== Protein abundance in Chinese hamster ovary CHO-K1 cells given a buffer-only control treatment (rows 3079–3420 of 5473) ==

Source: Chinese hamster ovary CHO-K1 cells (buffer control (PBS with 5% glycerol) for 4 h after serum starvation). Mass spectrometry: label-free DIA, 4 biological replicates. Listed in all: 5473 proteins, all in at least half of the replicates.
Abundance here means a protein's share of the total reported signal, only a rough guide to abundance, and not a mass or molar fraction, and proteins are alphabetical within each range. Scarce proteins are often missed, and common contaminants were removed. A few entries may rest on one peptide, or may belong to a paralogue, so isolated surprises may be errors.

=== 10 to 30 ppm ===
- Acbd6 (Acyl-CoA-binding domain-containing protein 6)
- Aga (Aspartylglucosaminidase)
- Akt1 (RAC-alpha serine/threonine-protein kinase)
- Ankzf1 (Ankyrin repeat and zinc finger domain containing 1)
- Apobec3b (single-stranded DNA cytosine deaminase)
- Arfgap3 (ADP-ribosylation factor GTPase-activating protein 3)
- Ascc2 (Activating signal cointegrator 1 complex subunit 2)
- B4galt7 (Beta-1,4-galactosyltransferase)
- B4gat1 (Beta-1,4-glucuronyltransferase 1)
- C6H9orf78 (Telomere length and silencing protein 1 homolog isoform X2)
- Carhsp1 (Calcium-regulated heat-stable protein 1)
- Ccdc12 (Coiled-coil domain containing 12)
- Ccdc90b (Coiled-coil domain containing 90B)
- Ccnh (Cyclin-H)
- Cdca3 (Cell division cycle associated 3)
- Cdk17 (Cyclin dependent kinase 17)
- Cfap36 (Cilia- and flagella-associated protein 36)
- Champ1 (Chromosome alignment maintaining phosphoprotein 1)
- Chid1 (Chitinase domain-containing protein 1)
- Chmp7 (Charged multivesicular body protein 7)
- Clec3b (C-type lectin domain family 3, member b)
- Clp1 (Polyribonucleotide 5'-hydroxyl-kinase Clp1)
- Cmtr1 (Cap-specific mRNA (nucleoside-2'-O-)-methyltransferase 1)
- Cnot7 (poly(A)-specific ribonuclease)
- Cnot9 (CCR4-NOT transcription complex subunit 9)
- Cpne2 (Copine II)
- Dcaf8 (DDB1 and CUL4 associated factor 8)
- Dclk1 (Doublecortin-like kinase 1)
- Ddx55 (ATP-dependent RNA helicase)
- Dhps (Deoxyhypusine synthase)
- Dimt1 (rRNA adenine N(6)-methyltransferase)
- Dnajb7 (DnaJ heat shock protein family (Hsp40) member B7)
- Eci2 (Enoyl-CoA delta isomerase 2 isoform X1)
- Eipr1 (EARP and GARP complex-interacting protein 1)
- ENY2 (Transcription and mRNA export factor ENY2)
- Exoc1 (Exocyst complex component 1)
- Fads3 (Fatty acid desaturase 3)
- Fam3c (FAM3 metabolism regulating signaling molecule C)
- Fat1 (FAT atypical cadherin 1)
- Fn3krp (protein-ribulosamine 3-kinase)
- Frmd4a (FERM domain-containing protein 4A)
- Gba1 (Glucosylceramidase)
- Gcdh (Glutaryl-CoA dehydrogenase, mitochondrial)
- Ggact (Gamma-glutamylaminecyclotransferase)
- Gins3 (DNA replication complex GINS protein PSF3)
- Gpkow (G-patch domain and KOW motifs-containing protein)
- Gtse1 (G two S phase expressed protein 1)
- H671_1g1127 (Voltage-dependent calcium channel subunit alpha-2/delta-1)
- H671_1g1417 (Spartin)
- H671_1g1616 (Protein NEDD1)
- H671_1g1785 (Calcineurin subunit B type 1)
- H671_5g15038 (Cold-inducible RNA-binding protein)
- H671_7g18211 (Integrator complex subunit 2)
- H671_8g19531 (Protein-lysine N-trimethyltransferase SMYD5)
- I79_000094 (RRP15-like protein)
- I79_000152 (Dynein axonemal assembly factor 4)
- I79_000302 (Coiled-coil-helix-coiled-coil-helix domain-containing protein 6)
- I79_000564 (Sushi repeat-containing protein SRPX)
- I79_001017 (CXXC motif containing zinc binding protein)
- I79_001039 (Sigma intracellular receptor 2)
- I79_001115 (Amyloid-like protein 2)
- I79_001229 (Paxillin)
- I79_001555 (Importin-11)
- I79_001634 (Golgin subfamily A member 4)
- I79_001701 (MICAL-like protein 2)
- I79_001965 (La-related protein 7)
- I79_001969 (RalBP1-associated Eps domain-containing protein 1)
- I79_002054 (Alpha-mannosidase)
- I79_002154 (Serine/threonine-protein phosphatase CPPED1)
- I79_002260 (ATPase WRNIP1)
- I79_002273 (Interferon regulatory factor 2-binding protein 2)
- I79_002295 (Dihydroxyacetone phosphate acyltransferase)
- I79_002365 (Regulatory-associated protein of mTOR)
- I79_002510 (NEDD9-interacting protein with calponin-likey and LIM domains)
- I79_002526 (Intersectin-2)
- I79_002611 (Protein NDRG3)
- I79_003016 (Ras-associated and pleckstrin-likey domains-containing protein 1)
- I79_003029 (F-box only protein 3)
- I79_003051 (COMM domain-containing protein 9)
- I79_003075 (Sm protein G)
- I79_003342 (Apolipoprotein B-100)
- I79_003425 (Phosphatidylinositol 4-kinase type 2)
- I79_003654 (F-box only protein 16)
- I79_003729 (Alpha-ketoglutarate-dependent dioxygenase FTO)
- I79_003819 (RNA polymerase II-associated protein 1)
- I79_003858 (CLIP-associating protein 1)
- I79_004074 (V-type proton ATPase subunit D)
- I79_004121 (Alkylglycerone-phosphate synthase)
- I79_004127 (Metaxin-2)
- I79_004172 (Protein 4.1)
- I79_004213 (28S ribosomal protein S30, mitochondrial)
- I79_004311 (Direct IAP-binding protein with low pI)
- I79_004322 (Kinesin-like protein)
- I79_004347 (Protein transport protein Sec24A)
- I79_004414 (60S ribosomal protein L18)
- I79_004478 (acid phosphatase)
- I79_004567 (threonine--tRNA ligase)
- I79_004666 (Envelope glycoprotein)
- I79_004774 (Thymidine kinase)
- I79_005156 (Myosin-IXb)
- I79_005220 (Serine/threonine-protein kinase Nek10)
- I79_005267 (Transmembrane protein 19)
- I79_005321 (Cysteine protease)
- I79_005355 (Nesprin-2)
- I79_005382 (40S ribosomal protein S27)
- I79_005522 (Acyl-CoA-binding protein)
- I79_005532 (Ras-related protein Ral-B)
- I79_005804 (Enhanced at puberty protein 1)
- I79_005862 (Uncharacterized protein C19orf52-like)
- I79_006016 (C-4 methylsterol oxidase)
- I79_006061 (RNA helicase)
- I79_006115 (DNA replication complex GINS protein PSF1)
- I79_006133 (Tudor domain-containing protein 3)
- I79_006216 (WD repeat-containing protein 44)
- I79_006369 (rRNA adenine N(6)-methyltransferase)
- I79_006587 (Cat eye syndrome critical region protein 5-like)
- I79_006779 (Myotubularin-related protein 6)
- I79_006787 (Calcium-binding protein 39-like)
- I79_006900 (Histone-binding protein RBBP4)
- I79_007063 (Hepatocyte growth factor receptor)
- I79_007105 (Dystrobrevin alpha)
- I79_007110 (INO80 complex subunit C protein)
- I79_007296 (Plasminogen activator inhibitor 1)
- I79_007301 (RING-type E3 ubiquitin transferase)
- I79_007975 (Glycerol-3-phosphate phosphatase)
- I79_008017 (Cyclin-dependent kinases regulatory subunit)
- I79_008136 (ATP-dependent RNA helicase)
- I79_008181 (dipeptidyl-peptidase IV)
- I79_008314 (SWI/SNF-related matrix-associated actin-dependent regulator of chromatin subfamily D member 2)
- I79_008484 (HMG box transcription factor BBX)
- I79_008867 (COMM domain-containing protein 7)
- I79_009156 (Receptor expression-enhancing protein)
- I79_009193 (DNA-directed RNA polymerase)
- I79_009451 (tRNA(His) guanylyltransferase)
- I79_009465 (Gem-associated protein 5)
- I79_009474 (Protein FAM114A2)
- I79_009483 (Iron-sulfur cluster assembly 1 homolog, mitochondrial)
- I79_009535 (Actin-related protein 2/3 complex subunit 5)
- I79_009753 (Pleckstrin-likey domain-containing family A member 5)
- I79_009834 (Disabled-like 2)
- I79_010080 (Cytoskeleton-associated protein 2)
- I79_010104 (DNA replication complex GINS protein SLD5)
- I79_010134 (39S ribosomal protein L55, mitochondrial)
- I79_010260 (DNA polymerase epsilon subunit 3)
- I79_010350 (Myosin-Ih)
- I79_010366 (Iron-sulfur cluster assembly enzyme ISCU, mitochondrial)
- I79_010433 (Lysophosphatidylcholine acyltransferase 4)
- I79_010535 (Golgi phosphoprotein 3)
- I79_010655 (Septin-10)
- I79_010937 (Quinone oxidoreductase)
- I79_010968 (Testis-specific Y-encoded-like protein 1)
- I79_011220 (General transcription and DNA repair factor IIH helicase/translocase subunit XPB)
- I79_011532 (tRNA (Guanine-N(7)-)-methyltransferase subunit WDR4)
- I79_011562 (Rab GTPase-activating protein 1)
- I79_011846 (28S ribosomal protein S24, mitochondrial)
- I79_011872 (Transcriptional activator protein Pur-beta)
- I79_012160 (Pre-mRNA-splicing regulator WTAP)
- I79_012168 (Fragile X mental retardation 1 protein)
- I79_012294 (Protein numb-like)
- I79_012424 (Ryanodine receptor 2)
- I79_012480 (Transcriptional regulator ATRX)
- I79_012495 (COMM domain-containing protein 10)
- I79_012560 (Glucosamine--fructose-6-phosphate aminotransferase [isomerizing] 2)
- I79_012642 (Cleft lip and palate transmembrane protein 1-like)
- I79_012644 (Gem-associated protein 7)
- I79_012720 (Sorting nexin-30)
- I79_012787 (KASH domain-containing protein C19orf46-like)
- I79_013076 (E3 ubiquitin-protein ligase TRIM33)
- I79_013175 (Estradiol 17-beta-dehydrogenase 8)
- I79_013479 (RNA-binding motif, single-stranded-interacting protein 2)
- I79_013584 (Transcription initiation factor TFIID subunit 9)
- I79_013946 (long-chain-fatty-acid--CoA ligase)
- I79_014015 (Oxysterol-binding protein)
- I79_014152 (Ribonuclease H2 subunit B)
- I79_014498 (Inositol-tetrakisphosphate 1-kinase)
- I79_014532 (Sushi, von Willebrand factor type A, EGF and pentraxin domain-containing protein 1)
- I79_014770 (Prostaglandin E synthase 2)
- I79_014912 (2-(3-amino-3-carboxypropyl)histidine synthase subunit 1)
- I79_015012 (Cullin-associated NEDD8-dissociated protein 2)
- I79_015305 (DnaJ-like subfamily B member 10)
- I79_015368 (Glycosylphosphatidylinositol anchor attachment 1 protein)
- I79_015571 (ESF1-like)
- I79_015597 (Disco-interacting protein 2-like B)
- I79_015802 (Ribosome biogenesis protein NSA2 homolog)
- I79_015834 (Polycomb protein EED)
- I79_015852 (Malonyl CoA-acyl carrier protein transacylase, mitochondrial)
- I79_015876 (Nuclear factor NF-kappa-B p100 subunit)
- I79_016025 (Zinc finger protein AEBP2)
- I79_016195 (AT-rich interactive domain-containing protein 1A)
- I79_016292 (Heat shock protein HSP 90-alpha)
- I79_016311 (PRKC apoptosis WT1 regulator protein)
- I79_016397 (Polycystic kidney disease 2-like 1 protein)
- I79_016438 (Negative elongation factor E)
- I79_016589 (Prenylcysteine oxidase-like)
- I79_016639 (Nucleobindin-1)
- I79_016645 (Glycogen [starch] synthase)
- I79_016684 (Telomeric repeat-binding factor)
- I79_016739 (Uncharacterized protein)
- I79_016763 (Junction-mediating and-regulatory protein)
- I79_016988 (Ceruloplasmin)
- I79_016997 (28S ribosomal protein S35, mitochondrial)
- I79_017020 (Nuclear valosin-containing protein-like)
- I79_017075 (Putative ATP-dependent RNA helicase DHX37)
- I79_017261 (KTEL motif-containing protein 1)
- I79_017410 (Sulfated glycoprotein 1)
- I79_017414 (Testican-2)
- I79_017897 (UPF0317 protein C14orf159-like, mitochondrial)
- I79_018057 (Cytochrome c, somatic)
- I79_018060 (N-acetyltransferase MAK3-like)
- I79_018099 (Beta-soluble NSF attachment protein)
- I79_018296 (Mps one binder kinase activator-like 1A)
- I79_018332 (General transcription factor 3C polypeptide 1)
- I79_018372 (Kinesin-like protein)
- I79_018470 (ER membrane protein complex subunit 10)
- I79_018534 (Cdc42 effector protein 1)
- I79_018796 (Integrator complex subunit 7)
- I79_018938 (Hexosyltransferase)
- I79_019171 (RING-type E3 ubiquitin transferase)
- I79_019189 (Cytochrome c oxidase subunit 6A1, mitochondrial)
- I79_019253 (DNA-directed RNA polymerase II subunit RPB4)
- I79_019257 (Histone deacetylase complex subunit SAP130)
- I79_019310 (Myosin-14)
- I79_019376 (Heterogeneous nuclear ribonucleoprotein M)
- I79_019467 (Methylcrotonoyl-CoA carboxylase subunit alpha, mitochondrial)
- I79_019534 (Cutaneous T-cell lymphoma-associated antigen 5-like)
- I79_019623 (GTP-binding protein era-like)
- I79_019624 (GTP-binding protein era-like)
- I79_019698 (O-phosphoseryl-tRNA(Sec) selenium transferase)
- I79_019732 (Msx2-interacting protein)
- I79_019745 (Phosphoinositide phospholipase C)
- I79_019800 (tRNA pseudouridine(55) synthase)
- I79_019845 (Melanoma-associated antigen G1)
- I79_019922 (Serine/threonine-protein kinase TBK1)
- I79_020042 (Multifunctional fusion protein)
- I79_020057 (AP complex subunit sigma)
- I79_020077 (YLP motif-containing protein 1)
- I79_020429 (2-oxoisovalerate dehydrogenase subunit alpha)
- I79_020492 (Protein LZIC)
- I79_020604 (DNA-directed RNA polymerase)
- I79_020682 (Fanconi anemia group I protein-like)
- I79_020986 (ubiquitinyl hydrolase 1)
- I79_021093 (Sterol regulatory element-binding protein 2)
- I79_022303 (Pre-mRNA-splicing factor SYF2)
- I79_022573 (Uncharacterized protein)
- I79_022641 (Serine/threonine-protein phosphatase 2A 55 kDa regulatory subunit B delta isoform)
- I79_022715 (Sjoegren syndrome nuclear autoantigen 1-like)
- I79_022794 (Protein FAM177A1)
- I79_023064 (Estradiol 17-beta-dehydrogenase 11)
- I79_023156 (Ribosome maturation protein SBDS)
- I79_023382 (Zinc finger protein 638)
- I79_023386 (Vacuolar protein sorting-associated protein 33B)
- I79_023847 (Zinc finger HIT domain-containing protein 2)
- I79_023849 (Vacuolar protein sorting-associated protein 51 homolog)
- I79_023898 (Twinkle protein, mitochondrial)
- I79_023919 (Nucleotide-binding protein-like)
- I79_024270 (Mitochondrial fission factor)
- I79_024418 (UPF0488 protein C8orf33-like)
- I79_024420 (Cysteine sulfinic acid decarboxylase)
- I79_024625 (Caspase-7)
- I79_024688 (Serologically defined colon cancer antigen 1-like)
- I79_024901 (E2F-associated phosphoprotein)
- I79_025174 (Gamma-adducin)
- I79_025385 (Nucleoporin SEH1)
- I79_025482 (Nuclear factor NF-kappa-B p105 subunit)
- I79_025761 (ATPase family AAA domain-containing protein 2)
- I79_025924 (Arf-GAP with SH3 domain, ANK repeat and PH domain-containing protein 1)
- I79_025941 (WASH complex subunit 5)
- I79_025974 (Metastasis suppressor protein 1)
- I79_026064 (Vesicle-fusing ATPase)
- I79_026076 (ATP-dependent RNA helicase DHX8)
- Ifrd1 (Interferon-related developmental regulator 1)
- Keap1 (Kelch-like ECH-associated protein 1)
- Kri1 (Protein KRI1 homolog)
- Lamtor2 (Late endosomal/lysosomal adaptor, MAPK and MTOR activator 2)
- Lars2 (leucine--tRNA ligase)
- LOC100750644 (Glutathione S-transferase)
- LOC100751837 (Torsin-1A-interacting protein 2)
- LOC100754039 (NADH dehydrogenase [ubiquinone] 1 beta subcomplex subunit 1)
- LOC100755061 (Swi5-dependent recombination DNA repair protein 1 homolog)
- LOC100755074 (Torsin A interacting protein 2)
- LOC100757238 (Microtubule-associated proteins 1A/1B light chain 3B)
- Mcm3ap (80 kDa MCM3-associated protein)
- Mcrs1 (Microspherule protein 1)
- Mgat2 (Alpha-1,6-mannosyl-glycoprotein 2-beta-N-acetylglucosaminyltransferase)
- Mipep (Mitochondrial intermediate peptidase)
- Mix23 (Protein MIX23)
- Mns1 (Meiosis-specific nuclear structural protein 1)
- Mrpl17 (Large ribosomal subunit protein bL17m)
- Mrpl27 (39S ribosomal protein L27, mitochondrial)
- Mrpl41 (39S ribosomal protein L41, mitochondrial)
- Mrpl54 (Large ribosomal subunit protein mL54)
- Mrps10 (Small ribosomal subunit protein uS10m)
- Mrps14 (28S ribosomal protein S14, mitochondrial)
- Mtif2 (Translation initiation factor IF-2, mitochondrial)
- Nde1 (Nuclear distribution protein nudE homolog 1 isoform X1)
- Ndel1 (Nuclear distribution protein nudE-like 1)
- Ndufa8 (NADH dehydrogenase [ubiquinone] 1 alpha subcomplex subunit 8)
- Ndufc2 (NADH dehydrogenase [ubiquinone] 1 subunit C2)
- Nelfb (Negative elongation factor B)
- Nme3 (Nucleoside diphosphate kinase)
- Ntpcr (Nucleoside-triphosphatase C1orf57)
- Phyh (phytanoyl-CoA dioxygenase)
- Pi4kb (Phosphatidylinositol 4-kinase beta)
- Plpp3 (Lipid phosphate phosphohydrolase 3)
- Pnpo (pyridoxal 5'-phosphate synthase)
- Pogz (Pogo transposable element with ZNF domain)
- Pold3 (DNA polymerase delta subunit 3)
- Pomgnt2 (Protein O-linked-mannose beta-1,4-N-acetylglucosaminyltransferase 2)
- Ppcs (Phosphopantothenate--cysteine ligase)
- Ptgs2 (Prostaglandin G/H synthase 2)
- Ptrhd1 (peptidyl-tRNA hydrolase)
- Ranbp10 (Ran-binding protein 10)
- Rras (Ras-related protein R-Ras)
- Rtn4ip1 (Reticulon-4-interacting protein 1)
- Sdad1 (Protein SDA1)
- Sfswap (Splicing factor SWAP)
- Slc25a10 (Mitochondrial dicarboxylate carrier)
- Slc25a17 (Peroxisomal membrane protein PMP34)
- Slc35b1 (Solute carrier family 35 member B1)
- Slc38a7 (Sodium-coupled neutral amino acid transporter 7)
- Slc7a6 (Y+L amino acid transporter 2)
- Sugp1 (SURP and G patch domain containing 1)
- Supt7l (SPT7-like, STAGA complex gamma subunit)
- Thtpa (Thiamine-triphosphatase)
- Tmem263 (Transmembrane protein 263)
- Tor1a (Torsin)
- Tpx2 (TPX2, microtubule-associated)
- Tyw5 (JmjC domain-containing protein C2orf60-like)
- Ube2f (NEDD8-conjugating enzyme UBE2F)
- Ube4a (Ubiquitin conjugation factor E4)
- Ubiad1 (UbiA prenyltransferase domain-containing protein 1)
- Ubxn4 (UBX domain-containing protein 4)
- Ufc1 (Ubiquitin-fold modifier-conjugating enzyme 1)
- Utp11 (U3 small nucleolar RNA-associated protein 11)
- Vps28 (Vacuolar protein sorting-associated protein 28 homolog)
- Vps35l (VPS35 endosomal protein-sorting factor-like)
- Vps45 (Vacuolar protein sorting 45)
- Vti1a (Vesicle transport through interaction with t-SNAREs homolog 1A isoform X2)
- Wdr76 (WD repeat-containing protein 76)
- Zc3hc1 (Nuclear-interacting partner of ALK)
- Zfyve16 (Zinc finger FYVE domain-containing protein)
- Zwilch (Protein zwilch)